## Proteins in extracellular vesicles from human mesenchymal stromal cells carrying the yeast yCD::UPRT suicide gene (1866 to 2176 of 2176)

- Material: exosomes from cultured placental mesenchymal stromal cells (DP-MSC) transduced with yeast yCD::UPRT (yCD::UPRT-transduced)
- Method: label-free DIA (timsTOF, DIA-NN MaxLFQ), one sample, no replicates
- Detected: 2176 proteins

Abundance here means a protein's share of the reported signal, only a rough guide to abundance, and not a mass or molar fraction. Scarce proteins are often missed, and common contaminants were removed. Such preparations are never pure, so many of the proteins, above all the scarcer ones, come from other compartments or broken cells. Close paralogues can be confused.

| gene | protein name | share (ppm) |
| --- | --- | --- |
| NIT1 | Deaminated glutathione amidase | 14 |
| USP47 | Ubiquitin carboxyl-terminal hydrolase 47 | 14 |
| MAP4K4 | Mitogen-activated protein kinase kinase kinase kinase 4 | 14 |
| TRA2B | Transformer-2 protein homolog beta | 14 |
| SERPINB5 | Serpin B5 | 14 |
| AP2A2 | AP-2 complex subunit alpha-2 | 14 |
| YOD1 | Ubiquitin thioesterase OTU1 | 14 |
| LIMA1 | LIM domain and actin-binding protein 1 | 14 |
| AGL | Glycogen debranching enzyme | 14 |
| PTK2 | Focal adhesion kinase 1 | 14 |
| PRKG1 | cGMP-dependent protein kinase 1 | 14 |
| TIGAR | Fructose-2,6-bisphosphatase TIGAR | 14 |
| TRIP10 | Cdc42-interacting protein 4 | 14 |
| TLN2 | Talin-2 | 14 |
| WASF2 | Actin-binding protein WASF2 | 14 |
| DNAJC10 | DnaJ homolog subfamily C member 10 | 14 |
| WDR48 | WD repeat-containing protein 48 | 14 |
| VPS16 | Vacuolar protein sorting-associated protein 16 homolog | 14 |
| TENM4 | Teneurin-4 | 14 |
| FCGBP | IgGFc-binding protein | 14 |
| EIF4G2 | Eukaryotic translation initiation factor 4 gamma 2 | 14 |
| GDF6 | Growth/differentiation factor 6 | 14 |
| EPHA2 | Ephrin type-A receptor 2 | 14 |
| PTMA | Prothymosin alpha | 14 |
| PGM5 | Phosphoglucomutase-like protein 5 | 14 |
| ELAVL1 | ELAV-like protein 1 | 14 |
| RNF25 | E3 ubiquitin-protein ligase RNF25 | 14 |
| AIDA | Axin interactor, dorsalization-associated protein | 14 |
| SBDS | Ribosome maturation protein SBDS | 14 |
| DFFA | DNA fragmentation factor subunit alpha | 14 |
| NT5C2 | Cytosolic purine 5'-nucleotidase | 14 |
| ARHGEF1 | Rho guanine nucleotide exchange factor 1 | 14 |
| EIF2B1 | Translation initiation factor eIF2B subunit alpha | 14 |
| SPECC1 | Cytospin-B | 14 |
| L3HYPDH | Trans-3-hydroxy-L-proline dehydratase | 14 |
| CD276 | CD276 antigen | 13 |
| EPHB4 | Ephrin type-B receptor 4 | 13 |
| TOP1 | DNA topoisomerase 1 | 13 |
| SNRPB/SNRPN | Small nuclear ribonucleoprotein-associated proteins B and B' | 13 |
| DNAJC13 | DnaJ homolog subfamily C member 13 | 13 |
| NONO | Non-POU domain-containing octamer-binding protein | 13 |
| DYNLT3 | Dynein light chain Tctex-type 3 | 13 |
| VPS36 | Vacuolar protein-sorting-associated protein 36 | 13 |
| HSPA2 | Heat shock-related 70 kDa protein 2 | 13 |
| ANK2 | Ankyrin-2 | 13 |
| CTPS1 | CTP synthase 1 | 13 |
| TMED10 | Transmembrane emp24 domain-containing protein 10 | 13 |
| SRP9 | Signal recognition particle 9 kDa protein | 13 |
| GOLGA3 | Golgin subfamily A member 3 | 13 |
| CRELD2 | Protein disulfide isomerase CRELD2 | 13 |
| STK24 | Serine/threonine-protein kinase 24 | 13 |
| NLGN2 | Neuroligin-2 | 13 |
| IL7R | Interleukin-7 receptor subunit alpha | 13 |
| CCS | Copper chaperone for superoxide dismutase | 13 |
| TMPO | Lamina-associated polypeptide 2, isoform alpha | 13 |
| VAMP7 | Vesicle-associated membrane protein 7 | 13 |
| PEAR1 | Platelet endothelial aggregation receptor 1 | 13 |
| ARFGEF1 | Brefeldin A-inhibited guanine nucleotide-exchange protein 1 | 13 |
| NUDT1 | Oxidized purine nucleoside triphosphate hydrolase | 13 |
| AOX1 | Aldehyde oxidase | 13 |
| PLXNB1 | Plexin-B1 | 13 |
| EPB41L3 | Band 4.1-like protein 3 | 13 |
| DDOST | Dolichyl-diphosphooligosaccharide--protein glycosyltransferase 48 kDa subunit | 13 |
| PPP1R12C | Protein phosphatase 1 regulatory subunit 12C | 13 |
| DNAJB6 | DnaJ homolog subfamily B member 6 | 13 |
| PHLDB1 | Pleckstrin homology-like domain family B member 1 | 13 |
| WNK1 | Serine/threonine-protein kinase WNK1 | 13 |
| VPS13C | Intermembrane lipid transfer protein VPS13C | 13 |
| PPP2R5D | Serine/threonine-protein phosphatase 2A 56 kDa regulatory subunit delta isoform | 13 |
| PCYT1A/PCYT1B | Choline-phosphate cytidylyltransferase A | 12 |
| UBE3A | Ubiquitin-protein ligase E3A | 12 |
| OSBP | Oxysterol-binding protein 1 | 12 |
| LYPD3 | Ly6/PLAUR domain-containing protein 3 | 12 |
| AASDHPPT | L-aminoadipate-semialdehyde dehydrogenase-phosphopantetheinyl transferase | 12 |
| GLA | Alpha-galactosidase A | 12 |
| SRSF10 | Serine/arginine-rich splicing factor 10 | 12 |
| ACSL4 | Long-chain-fatty-acid--CoA ligase 4 | 12 |
| YAP1 | Transcriptional coactivator YAP1 | 12 |
| PACSIN3 | Protein kinase C and casein kinase substrate in neurons protein 3 | 12 |
| WNT16 | Protein Wnt-16 | 12 |
| PAG1 | Phosphoprotein associated with glycosphingolipid-enriched microdomains 1 | 12 |
| GABARAPL2 | Gamma-aminobutyric acid receptor-associated protein-like 2 | 12 |
| DIAPH1 | Protein diaphanous homolog 1 | 12 |
| PMM2 | Phosphomannomutase 2 | 12 |
| RHOG | Rho-related GTP-binding protein RhoG | 12 |
| XPO1 | Exportin-1 | 12 |
| SETD7 | Histone-lysine N-methyltransferase SETD7 | 12 |
| SCFD1 | Sec1 family domain-containing protein 1 | 12 |
| GPHN | Gephyrin | 12 |
| SYNPO2 | Synaptopodin-2 | 12 |
| DOHH | Deoxyhypusine hydroxylase | 12 |
| LBP | Lipopolysaccharide-binding protein | 12 |
| NUDT2 | Bis(5'-nucleosyl)-tetraphosphatase [asymmetrical] | 12 |
| SNX2 | Sorting nexin-2 | 12 |
| CHRD | Chordin | 12 |
| AMPH | Amphiphysin | 12 |
| DCHS1 | Protocadherin-16 | 12 |
| GOLGB1 | Golgin subfamily B member 1 | 12 |
| NOP56 | Nucleolar protein 56 | 12 |
| VDAC1 | Non-selective voltage-gated ion channel VDAC1 | 12 |
| DIABLO | Diablo IAP-binding mitochondrial protein | 12 |
| ASMTL | Probable bifunctional dTTP/UTP pyrophosphatase/methyltransferase protein | 11 |
| MATN2 | Matrilin-2 | 11 |
| NADSYN1 | Glutamine-dependent NAD(+) synthetase | 11 |
| SNRNP200 | U5 small nuclear ribonucleoprotein 200 kDa helicase | 11 |
| SMOC1 | SPARC-related modular calcium-binding protein 1 | 11 |
| C1QTNF6 | Complement C1q tumor necrosis factor-related protein 6 | 11 |
| SRRM2 | Serine/arginine repetitive matrix protein 2 | 11 |
| CLMP | CXADR-like membrane protein | 11 |
| MIX23 | Protein MIX23 | 11 |
| NSF | Vesicle-fusing ATPase | 11 |
| CKAP5 | Cytoskeleton-associated protein 5 | 11 |
| ATG3 | Ubiquitin-like-conjugating enzyme ATG3 | 11 |
| RAI14 | Ankycorbin | 11 |
| SART3 | Spliceosome associated factor 3, U4/U6 recycling protein | 11 |
| NUMA1 | Nuclear mitotic apparatus protein 1 | 11 |
| MON2 | Protein MON2 homolog | 11 |
| TENM3 | Teneurin-3 | 11 |
| CDK6 | Cyclin-dependent kinase 6 | 11 |
| MELTF | Melanotransferrin | 11 |
| HHIPL1 | HHIP-like protein 1 | 11 |
| SCRIB | Protein scribble homolog | 11 |
| SLC49A4 | Solute carrier family 49 member 4 | 11 |
| PML | Protein PML | 11 |
| NEU2 | Sialidase-2 | 11 |
| METAP2 | Methionine aminopeptidase 2 | 11 |
| SLC17A5 | Sialin | 11 |
| DST | Dystonin | 11 |
| ETHE1 | Persulfide dioxygenase ETHE1, mitochondrial | 11 |
| DBH | Dopamine beta-hydroxylase | 11 |
| EIF2B4 | Translation initiation factor eIF2B subunit delta | 11 |
| FHOD1 | FH1/FH2 domain-containing protein 1 | 11 |
| SEC23B | Protein transport protein Sec23B | 11 |
| ACACA | Acetyl-CoA carboxylase 1 | 11 |
| F12 | Coagulation factor XII | 11 |
| GDF5 | Growth/differentiation factor 5 | 11 |
| HMGB2 | High mobility group protein B2 | 10 |
| DEK | Protein DEK | 10 |
| PACSIN2 | Protein kinase C and casein kinase substrate in neurons protein 2 | 10 |
| TNFRSF10D | Tumor necrosis factor receptor superfamily member 10D | 10 |
| ABAT | 4-aminobutyrate aminotransferase, mitochondrial | 10 |
| GSDME | Gasdermin-E | 10 |
| INF2 | Inverted formin-2 | 10 |
| BABAM2 | BRISC and BRCA1-A complex member 2 | 10 |
| PDGFA | Platelet-derived growth factor subunit A | 10 |
| ARMH4 | Armadillo-like helical domain-containing protein 4 | 10 |
| PCDHGB5 | Protocadherin gamma-B5 | 10 |
| LRP6 | Low-density lipoprotein receptor-related protein 6 | 10 |
| CNTN4 | Contactin-4 | 10 |
| ROCK1 | Rho-associated protein kinase 1 | 10 |
| MAN2A2 | Alpha-mannosidase 2x | 10 |
| PRKAG1 | 5'-AMP-activated protein kinase subunit gamma-1 | 10 |
| SEMA6D | Semaphorin-6D | 10 |
| ITGA7 | Integrin alpha-7 | 10 |
| CES2 | Cocaine esterase | 9.9 |
| ATXN2L | Ataxin-2-like protein | 9.9 |
| SEC11A | Signal peptidase complex catalytic subunit SEC11A | 9.9 |
| UBA7 | Ubiquitin-like modifier-activating enzyme 7 | 9.8 |
| SPATS2L | SPATS2-like protein | 9.8 |
| RAPH1 | Ras-associated and pleckstrin homology domains-containing protein 1 | 9.8 |
| SCG5 | Neuroendocrine protein 7B2 | 9.8 |
| LNPK | Endoplasmic reticulum junction formation protein lunapark | 9.8 |
| NOP2 | 28S rRNA (cytosine(4447)-C(5))-methyltransferase | 9.8 |
| ZC3HAV1 | Zinc finger CCCH-type antiviral protein 1 | 9.8 |
| PARVB | Beta-parvin | 9.8 |
| SPP2 | Secreted phosphoprotein 24 | 9.8 |
| TSKU | Tsukushi | 9.7 |
| TNXB | Tenascin-X | 9.7 |
| PTBP1 | Polypyrimidine tract-binding protein 1 | 9.7 |
| LRRC57 | Leucine-rich repeat-containing protein 57 | 9.6 |
| PHKB | Phosphorylase b kinase regulatory subunit beta | 9.6 |
| RPL24 | Large ribosomal subunit protein eL24 | 9.6 |
| CUL3 | Cullin-3 | 9.5 |
| SSR4 | Translocon-associated protein subunit delta | 9.4 |
| ARFIP1 | Arfaptin-1 | 9.4 |
| NMT1 | Glycylpeptide N-tetradecanoyltransferase 1 | 9.4 |
| PCDH19 | Protocadherin-19 | 9.3 |
| EIF2AK4 | eIF-2-alpha kinase GCN2 | 9.3 |
| AIFM1 | Apoptosis-inducing factor 1, mitochondrial | 9.3 |
| DNM1L | Dynamin-1-like protein | 9.2 |
| SMARCE1 | SWI/SNF-related matrix-associated actin-dependent regulator of chromatin subfamily E member 1 | 9.2 |
| POGLUT3 | Protein O-glucosyltransferase 3 | 9.1 |
| ECPAS | Proteasome adapter and scaffold protein ECM29 | 9 |
| ARL8B | ADP-ribosylation factor-like protein 8B | 9 |
| EHBP1L1 | EH domain-binding protein 1-like protein 1 | 9 |
| VWA5A | von Willebrand factor A domain-containing protein 5A | 9 |
| PPP3CB | Serine/threonine-protein phosphatase 2B catalytic subunit beta isoform | 9 |
| CDK5RAP3 | CDK5 regulatory subunit-associated protein 3 | 9 |
| PPIL3 | Peptidyl-prolyl cis-trans isomerase-like 3 | 8.9 |
| CRYAB | Alpha-crystallin B chain | 8.9 |
| EML3 | Echinoderm microtubule-associated protein-like 3 | 8.9 |
| DNAJA2 | DnaJ homolog subfamily A member 2 | 8.8 |
| PCDHGA7 | Protocadherin gamma-A7 | 8.7 |
| IARS2 | Isoleucine--tRNA ligase, mitochondrial | 8.7 |
| UNC5C | Netrin receptor UNC5C | 8.7 |
| SEC14L2 | SEC14-like protein 2 | 8.6 |
| RABEP1 | Rab GTPase-binding effector protein 1 | 8.6 |
| DHX15 | ATP-dependent RNA helicase DHX15 | 8.6 |
| FARSA | Phenylalanine--tRNA ligase alpha subunit | 8.5 |
| BUB3 | Mitotic checkpoint protein BUB3 | 8.5 |
| GDPD3 | Lysophospholipase D GDPD3 | 8.4 |
| ARHGAP17 | Rho GTPase-activating protein 17 | 8.4 |
| IL36G | Interleukin-36 gamma | 8.4 |
| ACADVL | Very long-chain specific acyl-CoA dehydrogenase, mitochondrial | 8.4 |
| SORT1 | Sortilin | 8.3 |
| GOLGA2 | Golgin subfamily A member 2 | 8.3 |
| SLC44A2 | Choline transporter-like protein 2 | 8.3 |
| ZNF428 | Zinc finger protein 428 | 8.2 |
| G3BP2 | Ras GTPase-activating protein-binding protein 2 | 8.2 |
| TNFRSF10B | Tumor necrosis factor receptor superfamily member 10B | 8.2 |
| DNAJA1 | DnaJ homolog subfamily A member 1 | 8.2 |
| CNP | 2',3'-cyclic-nucleotide 3'-phosphodiesterase | 8.1 |
| NECAP2 | Adaptin ear-binding coat-associated protein 2 | 8 |
| TTC1 | Tetratricopeptide repeat protein 1 | 8 |
| CRYBG1 | Beta/gamma crystallin domain-containing protein 1 | 8 |
| PPP1R18 | Phostensin | 8 |
| SNTB1 | Beta-1-syntrophin | 7.9 |
| TKFC | Triokinase/FMN cyclase | 7.9 |
| POLR2H | DNA-directed RNA polymerases I, II, and III subunit RPABC3 | 7.9 |
| SEC16A | Protein transport protein Sec16A | 7.9 |
| ASAP1 | Arf-GAP with SH3 domain, ANK repeat and PH domain-containing protein 1 | 7.8 |
| MCFD2 | Multiple coagulation factor deficiency protein 2 | 7.8 |
| OGFR | Opioid growth factor receptor | 7.6 |
| EPHB2 | Ephrin type-B receptor 2 | 7.6 |
| IGFBP1 | Insulin-like growth factor-binding protein 1 | 7.6 |
| RAB3GAP2 | Rab3 GTPase-activating protein non-catalytic subunit | 7.6 |
| AAK1 | AP2-associated protein kinase 1 | 7.5 |
| AGO2 | Protein argonaute-2 | 7.5 |
| ALDH7A1 | Alpha-aminoadipic semialdehyde dehydrogenase | 7.4 |
| API5 | Apoptosis inhibitor 5 | 7.3 |
| ARHGAP18 | Rho GTPase-activating protein 18 | 7.3 |
| SRP72 | Signal recognition particle subunit SRP72 | 7.3 |
| ALYREF | THO complex subunit 4 | 7.3 |
| AKR7A2 | Aflatoxin B1 aldehyde reductase member 2 | 7.2 |
| FLOT2 | Flotillin-2 | 7.2 |
| KLK10 | Kallikrein-10 | 7.2 |
| RIC8A | Chaperone Ric-8A | 7.2 |
| FIBIN | Fin bud initiation factor homolog | 7.2 |
| TRIM16 | Tripartite motif-containing protein 16 | 7.2 |
| AMY1B/AMY1C/AMY1A | Alpha-amylase 1B | 7.1 |
| GTF2I | General transcription factor II-I | 7.1 |
| ARHGEF2 | Rho guanine nucleotide exchange factor 2 | 7.1 |
| SEPTIN8 | Septin-8 | 7 |
| SLC25A5 | ADP/ATP translocase 2 | 7 |
| SHMT2 | Serine hydroxymethyltransferase, mitochondrial | 6.9 |
| CLIP2 | CAP-Gly domain-containing linker protein 2 | 6.9 |
| ABHD10 | Palmitoyl-protein thioesterase ABHD10, mitochondrial | 6.8 |
| TBCD | Tubulin-specific chaperone D | 6.7 |
| TBL1XR1 | F-box-like/WD repeat-containing protein TBL1XR1 | 6.7 |
| FRAS1 | Extracellular matrix organizing protein FRAS1 | 6.7 |
| MARCKSL1 | MARCKS-related protein | 6.7 |
| UBE2H | Ubiquitin-conjugating enzyme E2 H | 6.6 |
| C1orf50 | Uncharacterized protein C1orf50 | 6.6 |
| RBCK1 | RanBP-type and C3HC4-type zinc finger-containing protein 1 | 6.6 |
| MATN3 | Matrilin-3 | 6.5 |
| EIF2B3 | Translation initiation factor eIF2B subunit gamma | 6.5 |
| USP15 | Ubiquitin carboxyl-terminal hydrolase 15 | 6.3 |
| NMI | N-myc-interactor | 6.3 |
| CNTN6 | Contactin-6 | 6.3 |
| TOM1 | Target of Myb1 membrane trafficking protein | 6.3 |
| NPLOC4 | Nuclear protein localization protein 4 homolog | 6.3 |
| WASHC5 | WASH complex subunit 5 | 6.1 |
| AARSD1 | Alanyl-tRNA editing protein Aarsd1 | 6.1 |
| GASK1B | Golgi-associated kinase 1B | 6.1 |
| PIR | Pirin | 6.1 |
| ADAM17 | Disintegrin and metalloproteinase domain-containing protein 17 | 6 |
| DDRGK1 | DDRGK domain-containing protein 1 | 6 |
| PDIA5 | Protein disulfide-isomerase A5 | 6 |
| HSPA4L | Heat shock 70 kDa protein 4L | 5.9 |
| AHCYL1/AHCYL2 | S-adenosylhomocysteine hydrolase-like protein 1 | 5.9 |
| SCGB1D1 | Secretoglobin family 1D member 1 | 5.7 |
| RAB35 | Ras-related protein Rab-35 | 5.4 |
| PALM | Paralemmin-1 | 5.4 |
| MYO6 | Unconventional myosin-VI | 5.3 |
| RNASE7 | Ribonuclease 7 | 5.3 |
| SF3B1 | Splicing factor 3B subunit 1 | 5.2 |
| CDA | Cytidine deaminase | 5.1 |
| SSRP1 | FACT complex subunit SSRP1 | 5.1 |
| SNX4 | Sorting nexin-4 | 5 |
| MAGED2 | Melanoma-associated antigen D2 | 5 |
| CCDC22 | Coiled-coil domain-containing protein 22 | 5 |
| OSTF1 | Osteoclast-stimulating factor 1 | 4.9 |
| CDC42BPA | Serine/threonine-protein kinase MRCK alpha | 4.9 |
| SYNPO | Synaptopodin | 4.9 |
| ADGRL2 | Adhesion G protein-coupled receptor L2 | 4.9 |
| NHERF2 | Na(+)/H(+) exchange regulatory cofactor NHE-RF2 | 4.8 |
| EPS15 | Epidermal growth factor receptor substrate 15 | 4.7 |
| MAPRE2 | Microtubule-associated protein RP/EB family member 2 | 4.7 |
| GRHPR | Glyoxylate reductase/hydroxypyruvate reductase | 4.6 |
| RMDN3 | Regulator of microtubule dynamics protein 3 | 4.6 |
| ASPN | Asporin | 4.5 |
| FUBP1 | Far upstream element-binding protein 1 | 4.4 |
| TAOK3 | Serine/threonine-protein kinase TAO3 | 4.3 |
| POP1 | Ribonucleases P/MRP protein subunit POP1 | 4.3 |
| FLRT3 | Leucine-rich repeat transmembrane protein FLRT3 | 4.3 |
| CCN4 | CCN family member 4 | 4.1 |
| TMSB4X | Thymosin beta-4 | 3.9 |
| TNS1 | Tensin-1 | 3.9 |
| POGLUT1 | Protein O-glucosyltransferase 1 | 3.7 |
| VAPB | Vesicle-associated membrane protein-associated protein B/C | 3.7 |
| MPP1 | 55 kDa erythrocyte membrane protein | 3.7 |
| BMPER | BMP-binding endothelial regulator protein | 3.4 |
| MID1 | E3 ubiquitin-protein ligase Midline-1 | 3.4 |
| SNX6 | Sorting nexin-6 | 3.2 |
| DIP2B | Disco-interacting protein 2 homolog B | 2.9 |
| HNRNPM | Heterogeneous nuclear ribonucleoprotein M | 2.7 |
| EDF1 | Endothelial differentiation-related factor 1 | 2.6 |
| XRN2 | 5'-3' exoribonuclease 2 | 2.6 |
| PRPF8 | Pre-mRNA-processing-splicing factor 8 | 2.6 |
| WASHC1/WASH4P/WASH3P/… | WASH complex subunit 1 | 2.5 |
| CCDC91 | Coiled-coil domain-containing protein 91 | 2 |